## Mesaconic acid

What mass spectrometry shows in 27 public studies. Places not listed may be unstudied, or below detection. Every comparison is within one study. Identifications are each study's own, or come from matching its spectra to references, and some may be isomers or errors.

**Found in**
- urine (Homo sapiens); 4 studies
- feces (Homo sapiens); 4 studies
- blood plasma (Homo sapiens); 2 studies
- thyroid (Homo sapiens); 1 study
- multiple myeloma cells (Homo sapiens); 1 study
- blood serum (Homo sapiens); 1 study
- red blood cells (Homo sapiens with Plasmodium falciparum); 1 study
- HEK293T cells (Homo sapiens); 1 study
- podocytes (Mus musculus); 1 study
- heart ventricle (Mus musculus); 1 study
- skeletal muscle (Mus musculus); 1 study
- subcutaneous adipose tissue (Mus musculus); 1 study
- cerebral cortex (Mus musculus); 1 study
- liver (Mus musculus); 1 study
- tumor-associated myeloid cells (Mus musculus); 1 study
- small intestine (Mus musculus); 1 study
- microglia (Mus musculus); 1 study
- blood plasma (Mus musculus); 1 study
- colon (Mus musculus); 1 study
- urine (Rattus norvegicus); 1 study
- cerebral cortex (Rattus norvegicus); 1 study

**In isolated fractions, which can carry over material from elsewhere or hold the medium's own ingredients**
- cultured cells, culture medium (Veillonella parvula); 1 study

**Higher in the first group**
- age 2 months vs birth — feces of infants and young children — 5x (n=40)
- age 6 months vs birth — feces of infants and young children — 3.9x (n=40)
- moderate hyperglycemia (intensive insulin) vs severe hyperglycemia (standard insulin) in streptozotocin diabetes — kidney cortex of male Sprague Dawley rats — 2.3x (n=12)
- CSF1-Fc vs saline, both after 24 h fast — liver of adult male C57BL/6J mice — 1.6x (n=4)
- Tug1 knockdown vs pLKO control — differentiated mouse podocyte cell line cells — 2x (n=3)

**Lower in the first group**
- 24 h fasted vs fed, both saline-treated — serum of adult male mice — 2.6x (n=4)
- severe hyperglycemia (streptozotocin diabetes, standard insulin) vs non-diabetic control — kidney cortex of male Sprague Dawley rats — 3.1x (n=12)
- radiation plus nanoparticle therapy vs radiation alone — Gr1-positive tumor-associated myeloid cells isolated by magnetic beads from brain tumors of glioma-bearing mice — quantified only in radiation only (n=3)

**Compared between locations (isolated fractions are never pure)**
- portal vein plasma vs cardiac plasma, both on chow diet — Mus musculus blood plasma — 1.6x higher (n=8)